**Mus musculus Cd300lf (CMRF35-like molecule 1)**

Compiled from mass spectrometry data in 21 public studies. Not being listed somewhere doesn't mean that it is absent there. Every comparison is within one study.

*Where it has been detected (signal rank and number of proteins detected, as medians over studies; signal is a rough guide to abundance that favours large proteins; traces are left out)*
- lung neutrophils; no. 1200 of 4200 (1 study)
- bone marrow neutrophils; no. 1500 of 4100 (2 studies, 1300 to 1700)
- Hoxb8-derived neutrophils; no. 1500 of 3900 (1 study)
- bone marrow-derived dendritic cells; no. 1200 of 2600 (1 study)
- bone marrow-derived dendritic cells (Mus musculus with Murine coronavirus); no. 1300 of 2600 (1 study)
- mast cells; no. 2100 of 6600 (1 study)
- synovial fluid cells; no. 1500 of 3100 (1 study)
- Hoxb8-derived macrophages; no. 1900 of 4300 (1 study)
- BV-2 cells; no. 3400 of 8100 (1 study)
- splenic red pulp macrophages; no. 3300 of 6400 (1 study)
- blood myeloid cells; no. 3500 of 6000 (1 study)
- bone marrow-derived macrophages; no. 4900 of 8000 (2 studies, 4400 to 5400)

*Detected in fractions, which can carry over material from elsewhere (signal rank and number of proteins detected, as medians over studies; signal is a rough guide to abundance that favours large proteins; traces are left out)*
- M1 myeloid leukemia cells, cell surface; no. 150 of 800 (1 study)
- MH-S cells, extracellular vesicles; no. 1200 of 4300 (1 study)

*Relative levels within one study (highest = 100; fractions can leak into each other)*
- BV-2 cells 100, cultured microglia 8

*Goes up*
- Compound 27 Elovl1 inhibitor (5 days) vs vehicle [cytoplasmic fraction of bone marrow cells from INR leukemic mice co-cultured with bone marrow endothelial cells]: 1.8-fold (n=3)
- Compound 27 Elovl1 inhibitor (7 days) vs vehicle [membrane fraction of bone marrow cells from INR leukemic mice co-cultured with bone marrow endothelial cells]: 3.3-fold (n=3)
- LPS plus dexamethasone vs LPS alone (24 h) [bone marrow-derived macrophages differentiated in vitro with M-CSF from C57BL/6J mice]: 2-fold (n=4)
- day 4 neutrophils vs day 0 progenitors, control cells [neutrophils differentiated from mouse Hoxb8 cells for 4 days vs mouse Hoxb8 cell-derived progenitors, before differentiation]: quantified only in d4 control (n=3)
- LPS (100 ng/ml, 24 h) vs untrained [macrophages differentiated in culture from mouse Hoxb8 progenitors with M-CSF]: 1.8-fold (n=4)
- poly(I:C) (10 µg/ml, 24 h) vs untrained [macrophages differentiated in culture from mouse Hoxb8 progenitors with M-CSF]: 2-fold (n=4)
- 4 weeks vs 1 week of age [spleen of C57BL/6J mice]: 1.6-fold (n=10)

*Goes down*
- medium from Atg7 knockout adipocytes vs medium from wild type adipocytes, both on high-fat diet [medium conditioned for 24 h by gonadal white adipose tissue adipocytes from high-fat-diet-fed mice]: 2.8-fold (n=4)

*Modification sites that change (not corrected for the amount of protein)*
- S229 phosphorylation (Q6SJQ7): EPO vs untreated, wild-type JAK2 [mouse Ba/F3 pro-B cells expressing JAK2]: 2.5-fold lower (n=4)
- S229 phosphorylation (Q6SJQ7): ruxolitinib and EPO vs EPO alone, wild-type JAK2 [mouse Ba/F3 pro-B cells expressing JAK2]: 4-fold higher (n=4)